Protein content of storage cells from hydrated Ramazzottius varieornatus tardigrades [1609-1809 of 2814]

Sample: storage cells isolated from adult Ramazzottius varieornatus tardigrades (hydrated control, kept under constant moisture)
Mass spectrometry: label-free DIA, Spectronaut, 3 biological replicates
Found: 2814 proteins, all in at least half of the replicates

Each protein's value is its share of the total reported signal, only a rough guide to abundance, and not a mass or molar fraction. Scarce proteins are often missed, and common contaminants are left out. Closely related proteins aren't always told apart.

RvY_11131-1, FERM domain-containing protein [A0A1D1VMW8] | 26 ppm
RvY_10164-1, CHCH domain-containing protein [A0A1D1VDZ3] | 25 ppm
RvY_04205, Sulfotransferase domain-containing protein [A0A1D1UQT3] | 25 ppm
RvY_00417-1, RecF/RecN/SMC N-terminal domain-containing protein [A0A1D1UJ02] | 25 ppm
RvY_14218-1, Choline/carnitine acyltransferase domain-containing protein [A0A1D1VUF6] | 25 ppm
RvY_09627-1, Uncharacterized protein [A0A1D1VJ24] | 25 ppm
RvY_16126-1, Fumarylacetoacetase [A0A1D1W0B8] | 25 ppm
RvY_11878-1, Uncharacterized protein [A0A1D1VHI0] | 25 ppm
RvY_13795-1, Glutamate--cysteine ligase [A0A1D1VQX5] | 25 ppm
RvY_16994-1, Coiled-coil-helix-coiled-coil-helix domain-containing protein 7 [A0A1D1W7R2] | 25 ppm
RvY_16339, Cytochrome P450 [A0A1D1VY38] | 25 ppm
RvY_13148-1, Dolichyl-diphosphooligosaccharide--protein glycosyltransferase subunit DAD1 [A0A1D1VLY8] | 25 ppm
RvY_17995-1, MOSC domain-containing protein [A0A1D1WAH3] | 25 ppm
RvY_02983-1, RRM domain-containing protein [A0A1D1ULK1] | 25 ppm
RvY_16179-1, Metalloendopeptidase [A0A1D1W204] | 25 ppm
RvY_02170-1, Integral membrane protein 2 [A0A1D1UJM2] | 25 ppm
RvY_05569-1, Ig-like domain-containing protein [A0A1D1V264] | 25 ppm
RvY_15822-1, AAA+ ATPase domain-containing protein [A0A1D1VXE4] | 25 ppm
RvY_06417-1, BIG2 domain-containing protein [A0A1D1V407] | 25 ppm
RvY_08367-1, Sorting nexin [A0A1D1VDP9] | 25 ppm
RvY_11788-1, Leucine carboxyl methyltransferase 1 [A0A1D1VHC0] | 25 ppm
RvY_02775-1, UV excision repair protein RAD23 [A0A1D1USY8] | 25 ppm
RvY_12743-1, Uncharacterized protein [A0A1D1VKJ2] | 25 ppm
RvY_00616-1, Methionine synthase [A0A1D1UDE7] | 25 ppm
RvY_12590, Uncharacterized protein [A0A1D1VQH0] | 25 ppm
RvY_04964-1, Translocon Sec61/SecY plug domain-containing protein [A0A1D1UTE7] | 25 ppm
RvY_15903-1, Uncharacterized protein [A0A1D1VWJ6] | 25 ppm
RvY_15900-1, 40S ribosomal protein S27 [A0A1D1W4D4] | 25 ppm
RvY_06359-1, DHHA2 domain-containing protein [A0A1D1UYU9] | 25 ppm
RvY_14523-1, Kynureninase [A0A1D1VTC5] | 25 ppm
RvY_05036-1, ABC transporter domain-containing protein [A0A1D1UTR5] | 25 ppm
RvY_17574-1, EF-hand domain-containing protein [A0A1D1W2W4] | 24 ppm
RvY_01640-1, Cullin family profile domain-containing protein [A0A1D1UH37] | 24 ppm
RvY_01162-1, Isocitrate dehydrogenase [NAD] subunit, mitochondrial [A0A1D1UMH6] | 24 ppm
RvY_13942-1, Beta-hexosaminidase [A0A1D1VY49] | 24 ppm
RvY_10727-1, Uncharacterized protein [A0A1D1VG61] | 24 ppm
RvY_08916-1, Rab-GAP TBC domain-containing protein [A0A1D1VD46] | 24 ppm
RvY_03574-1, RCK N-terminal domain-containing protein [A0A1D1UPC1] | 24 ppm
RvY_15056, Uncharacterized protein [A0A1D1VV72] | 24 ppm
RvY_08922-1, UEV domain-containing protein [A0A1D1V7N9] | 24 ppm
RvY_12311-1, Transmembrane protein 120A [A0A1D1VPH7] | 24 ppm
RvY_05332-1, THAP4-like heme-binding domain-containing protein [A0A1D1UXR4] | 24 ppm
RvY_14186-1, Uncharacterized protein [A0A1D1VQF4] | 24 ppm
RvY_00525-1, glutathione transferase [A0A1D1UH36] | 24 ppm
RvY_14979-1, Nuclear protein localization protein 4 homolog [A0A1D1VT80] | 24 ppm
RvY_11965-1, RRM domain-containing protein [A0A1D1VHY1] | 24 ppm
RvY_06102-1, Uncharacterized protein [A0A1D1UXD4] | 24 ppm
RvY_13033-1, AP-1 complex subunit gamma [A0A1D1VNF8] | 24 ppm
RvY_02753-1, Na(+)/K(+)-exchanging ATPase [A0A1D1URK7] | 24 ppm
RvY_01464-1, MACPF domain-containing protein [A0A1D1UGE4] | 24 ppm
RvY_11751-1, MoaB/Mog domain-containing protein [A0A1D1VH67] | 24 ppm
RvY_06796-1, Uncharacterized protein [A0A1D1V066] | 24 ppm
RvY_03004-1, Uroporphyrinogen decarboxylase [A0A1D1UMF0] | 24 ppm
RvY_16114-1, AP-3 complex subunit delta [A0A1D1W529] | 23 ppm
RvY_13567, Chitin-binding type-3 domain-containing protein [A0A1D1VQH1] | 23 ppm
RvY_15703-1, Ancestral coatomer element 1 Sec16/Sec31 domain-containing protein [A0A1D1VX05] | 23 ppm
RvY_06195-1, FAM21/CAPZIP domain-containing protein [A0A1D1V444] | 23 ppm
RvY_01211, Uncharacterized protein [A0A1D1UJG4] | 23 ppm
RvY_15875-1, small monomeric GTPase [A0A1D1VWG0] | 23 ppm
RvY_18139-1, PUM-HD domain-containing protein [A0A1D1W9Y3] | 23 ppm
RvY_08751, Uncharacterized protein [A0A1D1V736] | 23 ppm
RvY_11015-1, Arrestin C-terminal-like domain-containing protein [A0A1D1VJ40] | 23 ppm
RvY_11963-1, Succinyl-CoA:3-ketoacid-coenzyme A transferase [A0A1D1VHX9] | 23 ppm
RvY_16467-1, Dehydrogenase/reductase SDR family member 11 [A0A1D1VYJ6] | 23 ppm
RvY_04240, Enoyl reductase (ER) domain-containing protein [A0A1D1UXU4] | 23 ppm
RvY_13951-1, Ribosome assembly factor mrt4 [A0A1D1VUU2] | 23 ppm
RvY_13901-1, Glutathione S-transferase omega [A0A1D1VWW2] | 23 ppm
RvY_18446-1, Mago nashi [A0A1D1W5S3] | 23 ppm
RvY_16734-1, Eukaryotic translation initiation factor 2 subunit 2 [A0A1D1W3U8] | 23 ppm
RvY_13316-1, EGF-like domain-containing protein [A0A1D1VRH5] | 23 ppm
RvY_09541-1, Uncharacterized protein [A0A1D1V9Q4] | 23 ppm
RvY_09936-1, Uncharacterized protein [A0A1D1VGF4] | 23 ppm
RvY_01040-1, WW-binding domain-containing protein [A0A1D1UPN8] | 23 ppm
RvY_01156-1, Uncharacterized protein [A0A1D1UG80] | 23 ppm
RvY_07399-1, Prostaglandin E synthase 2 [A0A1D1VBI1] | 23 ppm
RvY_18538-1, OBG-type G domain-containing protein [A0A1D1WBC9] | 23 ppm
RvY_09338-1, J domain-containing protein [A0A1D1VI44] | 23 ppm
RvY_18704, Tr-type G domain-containing protein [A0A1D1W6Q9] | 23 ppm
RvY_05740-1, mannitol 2-dehydrogenase [A0A1D1V1N9] | 23 ppm
RvY_12437-1, Peptidase A1 domain-containing protein [A0A1D1VLH3] | 23 ppm
RvY_16533-1, Zinc finger Ran-binding domain-containing protein 2 [A0A1D1VYT1] | 23 ppm
RvY_05070-1, Dynactin subunit 1 [A0A1D1UZJ2] | 23 ppm
RvY_18111-1, Uncharacterized protein [A0A1D1W4J9] | 23 ppm
RvY_12312-1, Small ribosomal subunit protein mS39 [A0A1D1VST9] | 23 ppm
RvY_14208-1, NAC-A/B domain-containing protein [A0A1D1VUE2] | 23 ppm
RvY_04867-1, ubiquitinyl hydrolase 1 [A0A1D1UWM5] | 22 ppm
RvY_17702-1, Uncharacterized protein [A0A1D1W8U2] | 22 ppm
RvY_09207-1, AAA+ ATPase domain-containing protein [A0A1D1VD52] | 22 ppm
RvY_06324, Annexin [A0A1D1UYR5] | 22 ppm
RvY_12913-1, Proteasome subunit beta [A0A1D1VL38] | 22 ppm
RvY_07131-1, Rab5 [A0A1D1V3P7] | 22 ppm
RvY_06151-1, Uncharacterized protein [A0A1D1UXK3] | 22 ppm
RvY_18698-1, Protein kinase domain-containing protein [A0A1D1W6T6] | 22 ppm
RvY_15108-1, Structural maintenance of chromosomes protein [A0A1D1VTR2] | 22 ppm
RvY_01599-1, Uncharacterized protein [A0A1D1UGX9] | 22 ppm
RvY_05495-1, Inositol 1,4,5-trisphosphate receptor [A0A1D1V0T1] | 22 ppm
RvY_15821-1, V-type proton ATPase subunit H [A0A1D1VWA1] | 22 ppm
RvY_01383-1, RRM domain-containing protein [A0A1D1UK30] | 22 ppm
RvY_08676-1, Mitochondrial import inner membrane translocase subunit TIM44 [A0A1D1VEP2] | 22 ppm
RvY_15845-1, Proline dehydrogenase [A0A1D1VWD1] | 22 ppm
RvY_07023-1, Transcription factor 25 [A0A1D1V3C0] | 22 ppm
RvY_13055-1, Spindle assembly checkpoint component MAD1 [A0A1D1VNT8] | 22 ppm
RvY_16068-1, Uncharacterized protein [A0A1D1W1N7] | 22 ppm
RvY_18537-1, Calcium-transporting ATPase [A0A1D1W9D2] | 22 ppm
RvY_17919, Globin domain-containing protein [A0A1D1W7H5] | 22 ppm
RvY_04732-1, Uncharacterized protein [A0A1D1V1T3] | 22 ppm
RvY_02209-1, Vacuolar protein sorting-associated protein 29 [A0A1D1UMB7] | 22 ppm
RvY_18147-1, Eukaryotic translation initiation factor 3 subunit M [A0A1D1W9Z4] | 22 ppm
RvY_18443, E2 ubiquitin-conjugating enzyme [A0A1D1W5S0] | 22 ppm
RvY_12679-1, GST C-terminal domain-containing protein [A0A1D1VKC3] | 22 ppm
RvY_14044-1, Uncharacterized protein [A0A1D1VQ19] | 22 ppm
RvY_05294-1, Isocitrate dehydrogenase [NAD] subunit, mitochondrial [A0A1D1UUK9] | 22 ppm
RvY_01697-1, Peptidase M13 N-terminal domain-containing protein [A0A1D1UHF1] | 22 ppm
RvY_10088-1, Polypeptide N-acetylgalactosaminyltransferase [A0A1D1VKL5] | 22 ppm
RvY_06936-1, Peptidase M12A domain-containing protein [A0A1D1V0M9] | 22 ppm
RvY_05849-1, Large ribosomal subunit protein mL44 [A0A1D1UZG2] | 22 ppm
RvY_10646-1, HMG box domain-containing protein [A0A1D1VFW7] | 22 ppm
RvY_13364-1, Lariat debranching enzyme C-terminal domain-containing protein [A0A1D1VMK6] | 21 ppm
RvY_06961-1, Protein SHQ1 homolog [A0A1D1V6P9] | 21 ppm
RvY_09321-1, arginine kinase [A0A1D1VB55] | 21 ppm
RvY_03968, C-terminal-binding protein 2 [A0A1D1UPY7] | 21 ppm
RvY_05435-1, NADH dehydrogenase [ubiquinone] 1 beta subcomplex subunit 10 [A0A1D1UV11] | 21 ppm
RvY_11323, Uncharacterized protein [A0A1D1VK42] | 21 ppm
RvY_17475-1, Perilipin [A0A1D1W288] | 21 ppm
RvY_02973-1, DNA repair protein RAD50 [A0A1D1US64] | 21 ppm
RvY_16534-1, CCR4-NOT transcription complex subunit 1 [A0A1D1W344] | 21 ppm
RvY_19200-1, CUB domain-containing protein [A0A1D1W8M0] | 21 ppm
RvY_14698-1, Tyrosyl-DNA phosphodiesterase 2 [A0A1D1W0K5] | 21 ppm
RvY_12940-1, Aminopeptidase P N-terminal domain-containing protein [A0A1D1VTR4] | 21 ppm
RvY_02406-1, Pirin [A0A1D1UQH4] | 21 ppm
RvY_18559-1, TIP41-like protein [A0A1D1W676] | 21 ppm
RvY_01718-1, Uncharacterized protein [A0A1D1UI42] | 21 ppm
RvY_11710-1, Serine/threonine-protein kinase TOR [A0A1D1VME5] | 21 ppm
RvY_15835-1, Pentacotripeptide-repeat region of PRORP domain-containing protein [A0A1D1VWC2] | 21 ppm
RvY_00304-1, Carboxylesterase type B domain-containing protein [A0A1D1UCB8] | 21 ppm
RvY_01218-1, Uncharacterized protein [A0A1D1UJH3] | 21 ppm
RvY_09649-1, AP-3 complex subunit beta [A0A1D1VEK8] | 21 ppm
RvY_01169-1, Acyltransferase [A0A1D1UFQ6] | 21 ppm
RvY_13569-1, Enoyl reductase (ER) domain-containing protein [A0A1D1VWU7] | 21 ppm
RvY_00907, Tim44-like domain-containing protein [A0A1D1UI25] | 21 ppm
RvY_17650-1, Uncharacterized protein [A0A1D1W6P0] | 21 ppm
RvY_08659-1, Carbonic anhydrase [A0A1D1V8W4] | 21 ppm
RvY_14517-1, protein kinase C [A0A1D1VRM2] | 21 ppm
RvY_10063-1, Uncharacterized protein [A0A1D1VBH6] | 21 ppm
RvY_07427-1, Acylamino-acid-releasing enzyme [A0A1D1V751] | 21 ppm
RvY_18638-1, Rab proteins geranylgeranyltransferase component A [A0A1D1WAS2] | 21 ppm
RvY_03183-1, Carbamoyl phosphate synthase arginine-specific large chain [A0A1D1UQM8] | 21 ppm
RvY_03931-1, Uncharacterized protein [A0A1D1UWU3] | 21 ppm
RvY_07279, FAD-binding PCMH-type domain-containing protein [A0A1D1V1S3] | 21 ppm
RvY_09042-1, Ketoreductase domain-containing protein [A0A1D1V7Y6] | 21 ppm
RvY_07678-1, Uncharacterized protein [A0A1D1V329] | 21 ppm
RvY_01608-1, Epidermal growth factor receptor substrate 15-like 1 [A0A1D1UGY5] | 21 ppm
RvY_11043-1, Uncharacterized protein [A0A1D1VET1] | 20 ppm
RvY_02840-1, phenylalanine--tRNA ligase [A0A1D1UVM8] | 20 ppm
RvY_14660-1, Uncharacterized protein [A0A1D1VS31] | 20 ppm
RvY_19062-1, T20D4.11-like domain-containing protein [A0A1D1W835] | 20 ppm
RvY_12071, Peptidase M12A domain-containing protein [A0A1D1VMI2] | 20 ppm
RvY_03408-1, ribose-phosphate diphosphokinase [A0A1D1UV09] | 20 ppm
RvY_08846-1, SUMO-activating enzyme subunit [A0A1D1V796] | 20 ppm
RvY_06058-1, Cysteine synthase 1 [A0A1D1V3P3] | 20 ppm
RvY_16021-1, K Homology domain-containing protein [A0A1D1VWY9] | 20 ppm
RvY_14242-1, Clu domain-containing protein [A0A1D1VUI4] | 20 ppm
RvY_14164-1, Ig-like domain-containing protein [A0A1D1VXP1] | 20 ppm
RvY_19222-1, Golgi phosphoprotein 3 [A0A1D1W9W2] | 20 ppm
RvY_04827-1, Uncharacterized protein [A0A1D1USZ6] | 20 ppm
RvY_05097-1, Uncharacterized protein [A0A1D1UWZ1] | 20 ppm
RvY_17687-1, Interferon-related developmental regulator N-terminal domain-containing protein [A0A1D1W315] | 20 ppm
RvY_12170-1, Sulfotransferase domain-containing protein [A0A1D1VKL1] | 20 ppm
RvY_04717-1, Uncharacterized protein [A0A1D1V2H8] | 20 ppm
RvY_01012-1, ClpX-type ZB domain-containing protein [A0A1D1UIE7] | 20 ppm
RvY_09782, Peptide-methionine (R)-S-oxide reductase [A0A1D1VAK5] | 20 ppm
RvY_17829-1, Calnexin [A0A1D1W986] | 20 ppm
RvY_02410-1, Uncharacterized protein [A0A1D1UJN3] | 20 ppm
RvY_02936-1, ZP domain-containing protein [A0A1D1UPT5] | 20 ppm
RvY_19025-1, P-type domain-containing protein [A0A1D1WAE7] | 20 ppm
RvY_04234-1, Uncharacterized protein [A0A1D1UQW9] | 20 ppm
RvY_05853-1, SEC7 domain-containing protein [A0A1D1UWI0] | 20 ppm
RvY_19036-1, Uncharacterized protein [A0A1D1WBG1] | 20 ppm
RvY_08645-1, E3 ubiquitin-protein ligase [A0A1D1V6J6] | 20 ppm
RvY_10281-1, Caspase family p20 domain-containing protein [A0A1D1VC89] | 20 ppm
RvY_02561-1, SUI1 domain-containing protein [A0A1D1UQY7] | 20 ppm
RvY_00971-1, Nose resistant-to-fluoxetine protein N-terminal domain-containing protein [A0A1D1UFK8] | 20 ppm
RvY_07166-1, 40S ribosomal protein S14 [A0A1D1V7B6] | 20 ppm
RvY_00979-1, thioredoxin-dependent peroxiredoxin [A0A1D1UIB0] | 19 ppm
RvY_17563, Sulfhydryl oxidase [A0A1D1W6D5] | 19 ppm
RvY_07802, Glutathione peroxidase [A0A1D1VBT7] | 19 ppm
RvY_07147-1, AIP/AIPL N-terminal FKBP-type PPIase domain-containing protein [A0A1D1V7A1] | 19 ppm
RvY_07206-1, Homeobox domain-containing protein [A0A1D1V1A0] | 19 ppm
RvY_07967-1, alpha-glucosidase [A0A1D1V9Z7] | 19 ppm
RvY_15675-1, NadR/Ttd14 AAA domain-containing protein [A0A1D1W3M7] | 19 ppm
RvY_14621-1, Enoyl-CoA hydratase domain-containing protein 3, mitochondrial [A0A1D1VRX2] | 19 ppm
RvY_09127-1, Cubilin [A0A1D1V8D3] | 19 ppm
RvY_12708-1, Nuclear cap-binding protein subunit 1 [A0A1D1VPL5] | 19 ppm
RvY_14031, Uncharacterized protein [A0A1D1VPZ2] | 19 ppm
RvY_08992-1, Uncharacterized protein [A0A1D1VCE9] | 19 ppm
RvY_14052-1, Metalloendopeptidase OMA1, mitochondrial [A0A1D1VV40] | 19 ppm
RvY_07297-1, UBR-type domain-containing protein [A0A1D1V1M0] | 19 ppm
RvY_07169, E3 UFM1-protein ligase 1 homolog [A0A1D1V1F0] | 19 ppm
RvY_05314-1, long-chain-fatty-acid--CoA ligase [A0A1D1UV79] | 19 ppm
RvY_03684-1, GOLD domain-containing protein [A0A1D1UYB1] | 19 ppm
RvY_03296-1, Invertebrate defensins family profile domain-containing protein [A0A1D1UMJ0] | 19 ppm